TLG2 – t-SNARE affecting a late Golgi compartment protein 2, Saccharomyces cerevisiae

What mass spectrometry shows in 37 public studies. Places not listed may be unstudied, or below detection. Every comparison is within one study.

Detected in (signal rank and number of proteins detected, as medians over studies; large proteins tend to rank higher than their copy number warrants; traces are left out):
- colonies [rank 1700 of 2500 (1 study)]
- cultured cells [rank 2100 of 3800 (31 studies, middle half 1600 to 2600)]

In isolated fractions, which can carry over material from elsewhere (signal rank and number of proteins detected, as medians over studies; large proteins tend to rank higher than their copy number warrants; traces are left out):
- cultured cells, ER membranes, Rtn1 immunoisolation [rank 260 of 2300 (1 study)]
- cultured cells, ER membranes, Elo3 immunoisolation [rank 290 of 2100 (1 study)]
- cultured cells, carbonate-washed membranes [rank 540 of 2900 (1 study)]
- cultured cells, 24,000 g pellet [rank 660 of 3400 (1 study)]
- cultured cells, 12,000 g pellet [rank 820 of 3600 (1 study)]

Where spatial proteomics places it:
- Golgi apparatus [yeast cells]
- golgi apparatus [yeast cells]

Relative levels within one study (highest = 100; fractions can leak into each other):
- fractions of cultured cells: carbonate-washed membranes 100, crude membranes 50, ER membranes, Rtn1 immunoisolation 39, whole 18
- fractions of cultured cells: 24,000 g pellet 100, 12,000 g pellet 83, 6,000 g pellet 27, 78,000 g pellet 23, down to 3,000 g pellet 11

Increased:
- wild-type Saccharomyces cerevisiae cells grown in SCD medium; tunicamycin (4 h) vs untreated: 1.6× (n=4)
- whole-cell homogenate of Saccharomyces cerevisiae (strain SSY122) cells grown in SCD medium; 8 mM DTT (2 h) vs untreated: 2.2× (n=3)
- whole-cell homogenate of Saccharomyces cerevisiae (strain SSY122) cells grown in SCD medium; 2 ug/ml tunicamycin (3 h) vs untreated: 2× (n=3)

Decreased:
- clarified lysate of Saccharomyces cerevisiae BY4742 cells from log-phase culture; desiccated and rehydrated soluble fraction vs total lysate: 1.7× (n=3)

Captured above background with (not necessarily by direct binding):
- anti-GFP pull-downs of Get3-TEV-GFP from Saccharomyces cerevisiae cells; Get3 D57E pull-down vs Get3 D57E F190D I193D (client-binding-deficient) pull-down: 12× (n=3)
- anti-ALFA pull-downs from Saccharomyces cerevisiae cells; ALFA-tagged Lcb1 lacking transmembrane helix 1 pull-down vs untagged control pull-down: 2.9× (n=3)

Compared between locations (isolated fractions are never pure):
- Saccharomyces cerevisiae cells expressing Elo3 bait grown in SCD complete medium; Elo3-isolated ER membranes vs whole cell lysate: 16× higher (n=3)
- Saccharomyces cerevisiae cells expressing Rtn1 bait grown in SCD complete medium; Rtn1-isolated ER membranes vs whole cell lysate: 17× higher (n=3)

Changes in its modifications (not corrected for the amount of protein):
- S101 phosphorylation (Q08144): Saccharomyces cerevisiae wild-type cells grown in synthetic dextrose complete medium; nitrogen starvation vs exponential growth, wild type: 1.7× lower (n=6)